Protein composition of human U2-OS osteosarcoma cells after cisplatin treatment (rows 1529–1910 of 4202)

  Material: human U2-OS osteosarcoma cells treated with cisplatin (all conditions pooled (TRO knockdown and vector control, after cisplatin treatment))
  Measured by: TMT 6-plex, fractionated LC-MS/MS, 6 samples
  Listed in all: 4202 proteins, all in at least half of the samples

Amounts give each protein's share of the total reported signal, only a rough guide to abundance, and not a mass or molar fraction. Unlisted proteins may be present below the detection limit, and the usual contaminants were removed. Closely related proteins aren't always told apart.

  SPRY domain-containing protein 4 (SPRYD4) — 0.018%
  Phosphoglucomutase-1 (PGM1) — 0.018%
  Serine/arginine-rich splicing factor 2 (SRSF2) — 0.018%
  Syntaxin-3 (STX3) — 0.018%
  Neudesin (NENF) — 0.018%
  Striatin (STRN) — 0.017%
  Endothelial differentiation-related factor 1 (EDF1) — 0.017%
  Superkiller complex protein 2 (SKIC2) — 0.017%
  Protein AATF (AATF) — 0.017%
  Rho-associated protein kinase 1 (ROCK1) — 0.017%
  SPATS2-like protein (SPATS2L) — 0.017%
  Phospholipid scramblase 1 (PLSCR1) — 0.017%
  Peroxisomal acyl-coenzyme A oxidase 1 (ACOX1) — 0.017%
  Myelin expression factor 2 (MYEF2) — 0.017%
  Propionyl-CoA carboxylase alpha chain, mitochondrial (PCCA) — 0.017%
  AT-rich interactive domain-containing protein 4A (ARID4A) — 0.017%
  GTPase HRas (HRAS) — 0.017%
  Kinesin light chain 1 (KLC1) — 0.017%
  Phosphoglycerate mutase 1 (PGAM1) — 0.017%
  Small ribosomal subunit protein uS15m (MRPS15) — 0.017%
  Threonine--tRNA ligase, mitochondrial (TARS2) — 0.017%
  Large ribosomal subunit protein mL53 (MRPL53) — 0.017%
  Ribosome biogenesis protein WDR12 (WDR12) — 0.017%
  Pentatricopeptide repeat-containing protein 1, mitochondrial (PTCD1) — 0.017%
  MICOS complex subunit MIC13 (MICOS13) — 0.017%
  Cysteine--tRNA ligase, cytoplasmic (CARS1) — 0.017%
  Nuclear transcription factor Y subunit gamma (NFYC) — 0.017%
  Protein MAK16 homolog (MAK16) — 0.017%
  Basement membrane-specific heparan sulfate proteoglycan core protein (HSPG2) — 0.017%
  Transcription initiation factor IIB (GTF2B) — 0.017%
  KH domain-containing, RNA-binding, signal transduction-associated protein 3 (KHDRBS3) — 0.017%
  Eukaryotic translation initiation factor 4B (EIF4B) — 0.017%
  Isobutyryl-CoA dehydrogenase, mitochondrial (ACAD8) — 0.017%
  Anoctamin-6 (ANO6) — 0.017%
  Small nuclear ribonucleoprotein G (SNRPG) — 0.017%
  Nuclear receptor coactivator 5 (NCOA5) — 0.017%
  Peptidyl-prolyl cis-trans isomerase FKBP3 (FKBP3) — 0.017%
  Dipeptidyl peptidase 1 (CTSC) — 0.017%
  THO complex subunit 5 (THOC5) — 0.017%
  Plakophilin-4 (PKP4) — 0.017%
  NADH dehydrogenase [ubiquinone] 1 alpha subcomplex subunit 10, mitochondrial (NDUFA10) — 0.017%
  General transcription factor 3C polypeptide 4 (GTF3C4) — 0.017%
  Polynucleotide 5'-hydroxyl-kinase NOL9 (NOL9) — 0.017%
  Glyoxylate reductase/hydroxypyruvate reductase (GRHPR) — 0.017%
  Ubiquitin-like modifier-activating enzyme 6 (UBA6) — 0.017%
  Oligoribonuclease, mitochondrial (REXO2) — 0.017%
  ELKS/Rab6-interacting/CAST family member 1 (ERC1) — 0.017%
  Ribosome biogenesis regulatory protein homolog (RRS1) — 0.017%
  Large ribosomal subunit protein uL18m (MRPL18) — 0.017%
  Twinfilin-2 (TWF2) — 0.017%
  Mitochondrial import inner membrane translocase subunit Tim21 (TIMM21) — 0.017%
  Pleckstrin homology domain-containing family A member 5 (PLEKHA5) — 0.017%
  Protein OS-9 (OS9) — 0.017%
  Probable ATP-dependent RNA helicase DDX6 (DDX6) — 0.017%
  Neutral cholesterol ester hydrolase 1 (NCEH1) — 0.017%
  Small ribosomal subunit protein mS37 (CHCHD1) — 0.017%
  NudC domain-containing protein 1 (NUDCD1) — 0.017%
  DnaJ homolog subfamily C member 2 (DNAJC2) — 0.017%
  Peroxisomal bifunctional enzyme (EHHADH) — 0.017%
  Activity-dependent neuroprotector homeobox protein (ADNP) — 0.017%
  Sterol O-acyltransferase 1 (SOAT1) — 0.017%
  Transmembrane protein 33 (TMEM33) — 0.017%
  Nucleolus and neural progenitor protein (NEPRO) — 0.017%
  Unconventional myosin-Id (MYO1D) — 0.017%
  3-mercaptopyruvate sulfurtransferase (MPST) — 0.017%
  Guanine nucleotide-exchange factor SEC12 (PREB) — 0.017%
  Splicing factor 3B subunit 6 (SF3B6) — 0.017%
  Gamma-glutamyl hydrolase (GGH) — 0.017%
  m-AAA protease-interacting protein 1, mitochondrial (MAIP1) — 0.017%
  BRCA2 and CDKN1A-interacting protein (BCCIP) — 0.017%
  DNA-directed RNA polymerase I subunit RPA1 (POLR1A) — 0.017%
  CCA tRNA nucleotidyltransferase 1, mitochondrial (TRNT1) — 0.017%
  Lysophosphatidylcholine acyltransferase 1 (LPCAT1) — 0.017%
  Large ribosomal subunit protein uL2m (MRPL2) — 0.017%
  Cdc42-interacting protein 4 (TRIP10) — 0.017%
  Pre-B-cell leukemia transcription factor-interacting protein 1 (PBXIP1) — 0.017%
  Protein XRP2 (RP2) — 0.017%
  M-phase phosphoprotein 6 (MPHOSPH6) — 0.017%
  Dynactin subunit 3 (DCTN3) — 0.017%
  Serine/threonine-protein phosphatase 2A catalytic subunit alpha isoform (PPP2CA) — 0.017%
  Ubiquinol-cytochrome c reductase complex assembly factor 2 (UQCC2) — 0.017%
  YTH domain-containing protein 1 (YTHDC1) — 0.017%
  Nucleolar and spindle-associated protein 1 (NUSAP1) — 0.017%
  Probable RNA-binding protein 19 (RBM19) — 0.017%
  Protein O-glucosyltransferase 1 (POGLUT1) — 0.017%
  Prefoldin subunit 1 (PFDN1) — 0.017%
  NADH dehydrogenase [ubiquinone] 1 alpha subcomplex assembly factor 4 (NDUFAF4) — 0.017%
  Heme-binding protein 1 (HEBP1) — 0.017%
  Ribosome quality control complex subunit NEMF (NEMF) — 0.017%
  Protein CMSS1 (CMSS1) — 0.017%
  Lysophospholipid acyltransferase 5 (LPCAT3) — 0.017%
  Asparaginyl-tRNA synthetase (NARS2) — 0.017%
  Retinoblastoma-binding protein 5 (RBBP5) — 0.017%
  Exosome complex component RRP45 (EXOSC9) — 0.017%
  Disintegrin and metalloproteinase domain-containing protein 17 (ADAM17) — 0.017%
  Uncharacterized protein C11orf98 (C11orf98) — 0.017%
  Lactoylglutathione lyase (GLO1) — 0.017%
  V-type proton ATPase subunit B, brain isoform (ATP6V1B2) — 0.017%
  Fatty acyl-CoA reductase 1 (FAR1) — 0.017%
  Palmitoyl-protein thioesterase 1 (PPT1) — 0.017%
  SUN domain-containing protein 1 (SUN1) — 0.017%
  Sarcolemmal membrane-associated protein (SLMAP) — 0.016%
  Protein odr-4 homolog (ODR4) — 0.016%
  Serine/arginine repetitive matrix protein 1 (SRRM1) — 0.016%
  Tumor necrosis factor receptor superfamily member 5 (CD40) — 0.016%
  Hsp90 co-chaperone Cdc37 (CDC37) — 0.016%
  Ras-related protein Rab-8A (RAB8A) — 0.016%
  Golgi pH regulator A (GPR89A) — 0.016%
  Protein SEC13 homolog (SEC13) — 0.016%
  60S ribosome subunit biogenesis protein NIP7 homolog (NIP7) — 0.016%
  DnaJ homolog subfamily A member 3, mitochondrial (DNAJA3) — 0.016%
  Neutral amino acid transporter B(0) (SLC1A5) — 0.016%
  Aminoacyl tRNA synthase complex-interacting multifunctional protein 1 (AIMP1) — 0.016%
  Protein O-mannosyl-transferase TMTC3 (TMTC3) — 0.016%
  3-keto-steroid reductase/17-beta-hydroxysteroid dehydrogenase 7 (HSD17B7) — 0.016%
  WD repeat and FYVE domain-containing protein 1 (WDFY1) — 0.016%
  Melanoma-associated antigen B2 (MAGEB2) — 0.016%
  Ankyrin repeat and LEM domain-containing protein 2 (ANKLE2) — 0.016%
  Adrenodoxin, mitochondrial (FDX1) — 0.016%
  5-cytosine rRNA methyltransferase NSUN4 (NSUN4) — 0.016%
  Septin-7 (SEPTIN7) — 0.016%
  SWI/SNF-related matrix-associated actin-dependent regulator of chromatin subfamily E member 1 (SMARCE1) — 0.016%
  Tubulin beta-3 chain (TUBB3) — 0.016%
  Periodic tryptophan protein 1 homolog (PWP1) — 0.016%
  Tudor-interacting repair regulator protein (NUDT16L1) — 0.016%
  Small COPII coat GTPase SAR1A (SAR1A) — 0.016%
  Dimethyladenosine transferase (DIMT1) — 0.016%
  Activity-dependent neuroprotector homeobox protein 2 (ADNP2) — 0.016%
  Vacuolar protein sorting-associated protein 26A (VPS26A) — 0.016%
  Lysosome-associated membrane glycoprotein 1 (LAMP1) — 0.016%
  Mitochondrial glutamate carrier 1 (SLC25A22) — 0.016%
  Mitochondrial calcium uniporter regulator 1 (MCUR1) — 0.016%
  Citron Rho-interacting kinase (CIT) — 0.016%
  Dehydrogenase/reductase SDR family member 7 (DHRS7) — 0.016%
  Long-chain-fatty-acid--CoA ligase 4 (ACSL4) — 0.016%
  U3 small nucleolar RNA-associated protein NOL7 (NOL7) — 0.016%
  Chloride channel CLIC-like protein 1 (CLCC1) — 0.016%
  Mitofusin-1 (MFN1) — 0.016%
  Pre-mRNA-splicing factor CWC22 homolog (CWC22) — 0.016%
  Cytochrome c oxidase subunit 7A2, mitochondrial (COX7A2) — 0.016%
  Coiled-coil domain-containing protein 86 (CCDC86) — 0.016%
  KH domain-containing RNA-binding protein QKI (QKI) — 0.016%
  Intersectin-2 (ITSN2) — 0.016%
  Rab3 GTPase-activating protein non-catalytic subunit (RAB3GAP2) — 0.016%
  Aspartate aminotransferase, cytoplasmic (GOT1) — 0.016%
  ADP-ribosylation factor 4 (ARF4) — 0.016%
  28 kDa heat- and acid-stable phosphoprotein (PDAP1) — 0.016%
  Lactadherin (MFGE8) — 0.016%
  Diacylglycerol lipase-beta (DAGLB) — 0.016%
  Large ribosomal subunit protein uL11m (MRPL11) — 0.016%
  Histone acetyltransferase type B catalytic subunit (HAT1) — 0.016%
  Microtubule-associated protein RP/EB family member 1 (MAPRE1) — 0.016%
  Ribosome assembly protein METTL17, mitochondrial (METTL17) — 0.016%
  Ran-binding protein 6 (RANBP6) — 0.016%
  Exosome complex component RRP42 (EXOSC7) — 0.016%
  Inactive hydroxysteroid dehydrogenase-like protein 1 (HSDL1) — 0.016%
  Septin-11 (SEPTIN11) — 0.016%
  H/ACA ribonucleoprotein complex subunit 2 (NHP2) — 0.016%
  Plexin-A1 (PLXNA1) — 0.016%
  Forkhead box protein K1 (FOXK1) — 0.016%
  FUN14 domain-containing protein 2 (FUNDC2) — 0.016%
  Ubiquitin-conjugating enzyme E2 N (UBE2N) — 0.016%
  Transformer-2 protein homolog beta (TRA2B) — 0.016%
  Aladin (AAAS) — 0.016%
  Large ribosomal subunit protein uL16m (MRPL16) — 0.016%
  Neurolysin, mitochondrial (NLN) — 0.016%
  Histone deacetylase 2 (HDAC2) — 0.016%
  5'-AMP-activated protein kinase catalytic subunit alpha-1 (PRKAA1) — 0.016%
  ATP-binding cassette sub-family B member 10, mitochondrial (ABCB10) — 0.016%
  E3 ubiquitin-protein ligase UBR4 (UBR4) — 0.016%
  Protein phosphatase 1 regulatory subunit 12A (PPP1R12A) — 0.016%
  E3 ubiquitin-protein ligase TRIP12 (TRIP12) — 0.016%
  Anillin (ANLN) — 0.016%
  Probable ATP-dependent RNA helicase DDX52 (DDX52) — 0.016%
  Thioredoxin domain-containing protein 12 (TXNDC12) — 0.016%
  Actin-related protein 2/3 complex subunit 3 (ARPC3) — 0.016%
  Plasminogen activator inhibitor 1 (SERPINE1) — 0.016%
  Serine/threonine-protein kinase VRK2 (VRK2) — 0.016%
  S-adenosylmethionine synthase isoform type-2 (MAT2A) — 0.016%
  Protein disulfide isomerase CRELD2 (CRELD2) — 0.016%
  COX assembly mitochondrial protein 2 homolog (CMC2) — 0.016%
  Death-inducer obliterator 1 (DIDO1) — 0.016%
  Alkaline phosphatase, placental type (ALPP) — 0.016%
  Serine/threonine-protein kinase PLK1 (PLK1) — 0.016%
  Melanoma-associated antigen D1 (MAGED1) — 0.016%
  Cytochrome c oxidase subunit 7C, mitochondrial (COX7C) — 0.016%
  NAD(P)H dehydrogenase [quinone] 1 (NQO1) — 0.016%
  Acetyl-CoA carboxylase 1 (ACACA) — 0.016%
  AP-3 complex subunit delta-1 (AP3D1) — 0.016%
  MYND-type zinc finger-containing chromatin reader ZMYND8 (ZMYND8) — 0.016%
  Calponin-3 (CNN3) — 0.016%
  CCN family member 2 (CCN2) — 0.016%
  Enoyl-CoA delta isomerase 2 (ECI2) — 0.016%
  N-acylneuraminate cytidylyltransferase (CMAS) — 0.016%
  Mitochondrial import inner membrane translocase subunit TIM14 (DNAJC19) — 0.016%
  Volume-regulated anion channel subunit LRRC8C (LRRC8C) — 0.015%
  Signal peptidase complex subunit 3 (SPCS3) — 0.015%
  ADP-dependent glucokinase (ADPGK) — 0.015%
  NADH dehydrogenase [ubiquinone] iron-sulfur protein 5 (NDUFS5) — 0.015%
  Pyruvate dehydrogenase protein X component, mitochondrial (PDHX) — 0.015%
  Aldo-keto reductase family 1 member A1 (AKR1A1) — 0.015%
  Protein LLP homolog (LLPH) — 0.015%
  26S proteasome regulatory subunit 8 (PSMC5) — 0.015%
  ATP-dependent RNA helicase DHX33 (DHX33) — 0.015%
  V-type proton ATPase subunit D (ATP6V1D) — 0.015%
  Microtubule-associated protein 1S (MAP1S) — 0.015%
  Zinc finger CCHC domain-containing protein 8 (ZCCHC8) — 0.015%
  Integrator complex subunit 8 (INTS8) — 0.015%
  Large ribosomal subunit protein uL10m (MRPL10) — 0.015%
  Ubiquitin-conjugating enzyme E2 L3 (UBE2L3) — 0.015%
  G2/mitotic-specific cyclin-B2 (CCNB2) — 0.015%
  Partitioning defective 3 homolog (PARD3) — 0.015%
  Transaldolase (TALDO1) — 0.015%
  Guanine nucleotide-binding protein G(i) subunit alpha-3 (GNAI3) — 0.015%
  Protein regulator of cytokinesis 1 (PRC1) — 0.015%
  Transcriptional repressor protein YY1 (YY1) — 0.015%
  Golgi integral membrane protein 4 (GOLIM4) — 0.015%
  Fos-related antigen 2 (FOSL2) — 0.015%
  Prefoldin subunit 5 (PFDN5) — 0.015%
  Calcium uptake protein 2, mitochondrial (MICU2) — 0.015%
  Superoxide dismutase [Cu-Zn] (SOD1) — 0.015%
  Retinol dehydrogenase 11 (RDH11) — 0.015%
  Cyclin-dependent kinase 6 (CDK6) — 0.015%
  Derlin-1 (DERL1) — 0.015%
  MICOS complex subunit MIC27 (APOOL) — 0.015%
  Serine protease FAM111B (FAM111B) — 0.015%
  Bromodomain-containing protein 2 (BRD2) — 0.015%
  Serine/arginine-rich splicing factor 10 (SRSF10) — 0.015%
  Neuroplastin (NPTN) — 0.015%
  14-3-3 protein zeta/delta (YWHAZ) — 0.015%
  Unhealthy ribosome biogenesis protein 2 homolog (URB2) — 0.015%
  DNA-directed RNA polymerases I and III subunit RPAC1 (POLR1C) — 0.015%
  Cell adhesion molecule 1 (CADM1) — 0.015%
  Nuclear factor of activated T-cells, cytoplasmic 1 (NFATC1) — 0.015%
  Protein FAM91A1 (FAM91A1) — 0.015%
  Tetraspanin-6 (TSPAN6) — 0.015%
  U3 small nucleolar ribonucleoprotein protein IMP3 (IMP3) — 0.015%
  NADH dehydrogenase [ubiquinone] 1 beta subcomplex subunit 9 (NDUFB9) — 0.015%
  Gem-associated protein 4 (GEMIN4) — 0.015%
  Splicing factor 1 (SF1) — 0.015%
  Inner centromere protein (INCENP) — 0.015%
  Pre-mRNA-splicing factor RBM22 (RBM22) — 0.015%
  DNA polymerase subunit gamma-1 (POLG) — 0.015%
  Chitobiosyldiphosphodolichol beta-mannosyltransferase (ALG1) — 0.015%
  N-acetylglucosamine-6-sulfatase (GNS) — 0.015%
  Neurofibromin (NF1) — 0.015%
  High mobility group nucleosome-binding domain-containing protein 5 (HMGN5) — 0.015%
  Phenylalanine--tRNA ligase, mitochondrial (FARS2) — 0.015%
  E3 ubiquitin-protein ligase UBR5 (UBR5) — 0.015%
  All-trans-retinol 13,14-reductase (RETSAT) — 0.015%
  Branched-chain-amino-acid aminotransferase, mitochondrial (BCAT2) — 0.015%
  Huntingtin-interacting protein 1 (HIP1) — 0.015%
  Elongin-B (ELOB) — 0.015%
  Protein HEXIM1 (HEXIM1) — 0.015%
  NADH dehydrogenase [ubiquinone] iron-sulfur protein 7, mitochondrial (NDUFS7) — 0.015%
  Peroxiredoxin-4 (PRDX4) — 0.015%
  Probable arginine--tRNA ligase, mitochondrial (RARS2) — 0.015%
  Transcription termination factor 3, mitochondrial (MTERF3) — 0.015%
  5'-nucleotidase domain-containing protein 2 (NT5DC2) — 0.015%
  Protein tyrosine phosphatase type IVA 1 (PTP4A1) — 0.015%
  Lysine-specific histone demethylase 1A (KDM1A) — 0.015%
  Peroxisomal biogenesis factor 3 (PEX3) — 0.015%
  Large ribosomal subunit protein mL40 (MRPL40) — 0.015%
  NADH dehydrogenase [ubiquinone] iron-sulfur protein 4, mitochondrial (NDUFS4) — 0.015%
  Rho guanine nucleotide exchange factor 2 (ARHGEF2) — 0.015%
  Dynamin-2 (DNM2) — 0.015%
  Protein sel-1 homolog 1 (SEL1L) — 0.015%
  Condensin complex subunit 2 (NCAPH) — 0.015%
  Beta-glucuronidase (GUSB) — 0.015%
  Epoxide hydrolase 1 (EPHX1) — 0.015%
  RNA-binding protein EWS (EWSR1) — 0.015%
  Very-long-chain 3-oxoacyl-CoA reductase (HSD17B12) — 0.015%
  Protein max (MAX) — 0.015%
  Golgi-specific brefeldin A-resistance guanine nucleotide exchange factor 1 (GBF1) — 0.015%
  Bifunctional polynucleotide phosphatase/kinase (PNKP) — 0.015%
  ELMO domain-containing protein 2 (ELMOD2) — 0.015%
  Drebrin-like protein (DBNL) — 0.015%
  Translocation protein SEC62 (SEC62) — 0.015%
  Protein-tyrosine sulfotransferase 1 (TPST1) — 0.015%
  Ran-specific GTPase-activating protein (RANBP1) — 0.015%
  Nexilin (NEXN) — 0.015%
  Ribosome biogenesis protein NSA2 homolog (NSA2) — 0.015%
  Lysine-specific demethylase 2A (KDM2A) — 0.015%
  Platelet-activating factor acetylhydrolase IB subunit alpha1 (PAFAH1B3) — 0.015%
  Transcription elongation factor A protein 1 (TCEA1) — 0.015%
  Ribosome-recycling factor, mitochondrial (MRRF) — 0.015%
  Macrophage migration inhibitory factor (MIF) — 0.015%
  Histone-lysine N-methyltransferase SUV39H1 (SUV39H1) — 0.015%
  Contactin-associated protein 1 (CNTNAP1) — 0.014%
  Glutaredoxin-3 (GLRX3) — 0.014%
  Chromodomain-helicase-DNA-binding protein 1-like (CHD1L) — 0.014%
  Calpain-2 catalytic subunit (CAPN2) — 0.014%
  Proteasome subunit alpha type-1 (PSMA1) — 0.014%
  Proteasome subunit alpha type-5 (PSMA5) — 0.014%
  Cathepsin Z (CTSZ) — 0.014%
  Amyloid-beta precursor protein (APP) — 0.014%
  E3 ubiquitin-protein ligase CHIP (STUB1) — 0.014%
  Leukocyte surface antigen CD47 (CD47) — 0.014%
  Endoplasmic reticulum protein SC65 (P3H4) — 0.014%
  NADH-cytochrome b5 reductase 1 (CYB5R1) — 0.014%
  PRA1 family protein 3 (ARL6IP5) — 0.014%
  Vesicle transport through interaction with t-SNAREs homolog 1B (VTI1B) — 0.014%
  Ubiquitin carboxyl-terminal hydrolase 10 (USP10) — 0.014%
  Nucleoporin NDC1 (NDC1) — 0.014%
  Rho GTPase-activating protein 1 (ARHGAP1) — 0.014%
  Destrin (DSTN) — 0.014%
  Histone-arginine methyltransferase CARM1 (CARM1) — 0.014%
  Neural cell adhesion molecule L1 (L1CAM) — 0.014%
  WD repeat-containing protein 18 (WDR18) — 0.014%
  Protein virilizer homolog (VIRMA) — 0.014%
  NGFI-A-binding protein 2 (NAB2) — 0.014%
  DNA methyltransferase 1-associated protein 1 (DMAP1) — 0.014%
  Putative phospholipase B-like 2 (PLBD2) — 0.014%
  Ribonuclease inhibitor (RNH1) — 0.014%
  TraB domain-containing protein (TRABD) — 0.014%
  Translin (TSN) — 0.014%
  Peripheral plasma membrane protein CASK (CASK) — 0.014%
  GPI-anchor transamidase component PIGS (PIGS) — 0.014%
  Large ribosomal subunit protein P1 (RPLP1) — 0.014%
  Spermine synthase (SMS) — 0.014%
  Acetyl-coenzyme A transporter 1 (SLC33A1) — 0.014%
  Cullin-5 (CUL5) — 0.014%
  Regulation of nuclear pre-mRNA domain-containing protein 2 (RPRD2) — 0.014%
  Cadherin-2 (CDH2) — 0.014%
  Mitochondrial inner membrane protein OXA1L (OXA1L) — 0.014%
  Protein phosphatase methylesterase 1 (PPME1) — 0.014%
  Protein S100-A2 (S100A2) — 0.014%
  Ras-related protein R-Ras (RRAS) — 0.014%
  Secretory carrier-associated membrane protein 3 (SCAMP3) — 0.014%
  Protein mono-ADP-ribosyltransferase PARP9 (PARP9) — 0.014%
  Chromobox protein homolog 8 (CBX8) — 0.014%
  Collagen alpha-1(VI) chain (COL6A1) — 0.014%
  D-beta-hydroxybutyrate dehydrogenase, mitochondrial (BDH1) — 0.014%
  E3 ubiquitin-protein ligase DTX3L (DTX3L) — 0.014%
  N-alpha-acetyltransferase 50 (NAA50) — 0.014%
  Vang-like protein 1 (VANGL1) — 0.014%
  Interferon-inducible double-stranded RNA-dependent protein kinase activator A (PRKRA) — 0.014%
  ATPase family gene 2 protein homolog A (AFG2A) — 0.014%
  Programmed cell death protein 5 (PDCD5) — 0.014%
  Leucine-rich repeat-containing protein 57 (LRRC57) — 0.014%
  Ribosomal protein uL30-like (RPL7L1) — 0.014%
  Prefoldin subunit 6 (PFDN6) — 0.014%
  RNA-binding protein 27 (RBM27) — 0.014%
  Plastin-3 (PLS3) — 0.014%
  Large ribosomal subunit protein mL41 (MRPL41) — 0.014%
  Nucleoside diphosphate kinase homolog 7 (NME7) — 0.014%
  Zinc finger CCCH-type antiviral protein 1 (ZC3HAV1) — 0.014%
  Xaa-Pro dipeptidase (PEPD) — 0.014%
  Protein PRRC1 (PRRC1) — 0.014%
  Transcriptional activator protein Pur-alpha (PURA) — 0.014%
  Heme oxygenase 1 (HMOX1) — 0.014%
  Large ribosomal subunit protein eL15 (RPL15) — 0.014%
  ATP-binding cassette sub-family F member 1 (ABCF1) — 0.014%
  Phosphatidate cytidylyltransferase, mitochondrial (TAMM41) — 0.014%
  Nucleoporin p58/p45 (NUP58) — 0.014%
  U2 small nuclear ribonucleoprotein A' (SNRPA1) — 0.014%
  Volume-regulated anion channel subunit LRRC8E (LRRC8E) — 0.014%
  EH domain-containing protein 1 (EHD1) — 0.014%
  Golgi-associated PDZ and coiled-coil motif-containing protein (GOPC) — 0.014%
  26S proteasome non-ATPase regulatory subunit 4 (PSMD4) — 0.014%
  Endoplasmic reticulum lectin 1 (ERLEC1) — 0.014%
  Ras-related protein Rab-27A (RAB27A) — 0.014%
  Adenylosuccinate lyase (ADSL) — 0.014%
  Adenine phosphoribosyltransferase (APRT) — 0.014%
  tRNA N6-adenosine threonylcarbamoyltransferase, mitochondrial (OSGEPL1) — 0.014%
  Sodium-dependent phosphate transporter 1 (SLC20A1) — 0.014%
  Protein lin-7 homolog C (LIN7C) — 0.014%
  CDGSH iron-sulfur domain-containing protein 1 (CISD1) — 0.014%
  Nucleolar protein 14 (NOP14) — 0.014%
  Mitochondrial ribonuclease P catalytic subunit (PRORP) — 0.014%
  MAP7 domain-containing protein 1 (MAP7D1) — 0.014%
  GTPase Era, mitochondrial (ERAL1) — 0.014%
  Cytosolic phospholipase A2 (PLA2G4A) — 0.014%
  High mobility group protein HMGI-C (HMGA2) — 0.014%
  Cytochrome P450 20A1 (CYP20A1) — 0.014%
  Hepatoma-derived growth factor-related protein 2 (HDGFL2) — 0.014%
  Large ribosomal subunit protein bL12m (MRPL12) — 0.014%
  SLC35A4 upstream open reading frame protein (SLC35A4) — 0.014%
  Phosducin-like protein 3 (PDCL3) — 0.014%
  Endoplasmic reticulum membrane protein complex subunit 7 (EMC7) — 0.014%
  Ras-related protein Rab-1B (RAB1B) — 0.014%
  Serine/threonine-protein kinase MARK2 (MARK2) — 0.014%